**Rattus norvegicus Slc2a4 (Solute carrier family 2, facilitated glucose transporter member 4)**

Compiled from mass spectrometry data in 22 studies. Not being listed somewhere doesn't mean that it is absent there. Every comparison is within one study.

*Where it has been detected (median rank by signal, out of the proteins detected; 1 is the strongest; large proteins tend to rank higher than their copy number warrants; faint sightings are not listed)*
  left atrium  #770 of 5600 (1 study)
  right atrium  #810 of 5700 (1 study)
  left ventricle  #840 of 5400 (1 study)
  right ventricle  #790 of 3200 (2 studies, 660 to 920)
  heart left ventricle  #930 of 3300 (3 studies, 700 to 2000)
  heart  #870 of 2100 (13 studies, middle half 650 to 1300)
  heart ventricle  #980 of 2100 (1 study)
  skeletal muscle  #900 of 1700 (1 study)

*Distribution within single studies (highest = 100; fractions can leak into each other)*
  heart 100, skeletal muscle 49

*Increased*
  1 day of differentiation vs undifferentiated myoblasts, in membrane-enriched fraction of rat L6 myoblast cell line differentiated into myotubes: 1.7-fold (n=3)
  3 days of differentiation vs undifferentiated myoblasts, in membrane-enriched fraction of rat L6 myoblast cell line differentiated into myotubes: 2.6-fold (n=3)
  7-day myotubes vs undifferentiated myoblasts, in membrane-enriched fraction of rat L6 myoblast cell line differentiated into myotubes: 3.4-fold (n=3)

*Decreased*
  angiotumoroid (tumor cells plus microvascular fragments) vs microvascular fragment spheroid, in angiotumoroids of primary rat breast tumor cells co-cultured with adipose-derived microvascular fragments in low-attachment culture vs spheroids of rat adipose-derived microvascular fragments grown in low-attachment culture: quantified only in MVF spheroid (n=4)
  Tbx18 transduction vs GFP transduction, in neonatal rat ventricular myocytes in culture: 1.8-fold (n=5)